Uncharacterized protein YbyB (ybyB), Bacillus subtilis

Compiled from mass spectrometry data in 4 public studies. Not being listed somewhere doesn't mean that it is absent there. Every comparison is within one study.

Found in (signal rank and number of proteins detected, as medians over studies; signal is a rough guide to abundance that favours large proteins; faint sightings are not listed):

• pellicle biofilm [#1300 of 2500 (1 study)]

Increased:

• 75 g/L surfactin (10 min) vs untreated, in Bacillus subtilis strain 168 (KM0) cells grown in mineral salt medium: 6.2× (n=3)
• 3% ethanol (60 min) vs untreated, in Bacillus subtilis PY79 wild-type cells: quantified only in WT ethanol (n=3)
• 3% ethanol (60 min) vs untreated, in stressosome deletion strain, in Bacillus subtilis PY79 cells with clean deletion of rsbRA-rsbS and all other stressosome components: quantified only in Deletion ethanol (n=3)
• 3% ethanol (60 min) vs untreated, in rsbRA/rsbS stop-codon strain, in Bacillus subtilis PY79 cells with stop codons in rsbRA and rsbS and deletion of other stressosome components: quantified only in Stop ethanol (n=3)
• 15 min at 54 °C vs before heat shock, wild type, in Bacillus subtilis cultures grown in LB medium at 37 °C: 51× (n=3)
• 30 min at 54 °C vs before heat shock, wild type, in Bacillus subtilis cultures grown in LB medium at 37 °C: 30× (n=3)
• 60 min at 54 °C vs before heat shock, wild type, in Bacillus subtilis cultures grown in LB medium at 37 °C: 7.7× (n=3)
• 15 min at 54 °C vs before heat shock, ymcA deletion, in Bacillus subtilis cultures grown in LB medium at 37 °C: 30× (n=3); this study has 2 more such comparisons
• transition phase vs late exponential phase, wild type, in Bacillus subtilis 168 cells grown in LB: 2.5× (n=4)

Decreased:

• ymcA deletion vs (p)ppGpp0 parent, late exponential phase, in Bacillus subtilis 168 cells grown in LB: quantified only in ppGpp0 late exp. (n=4)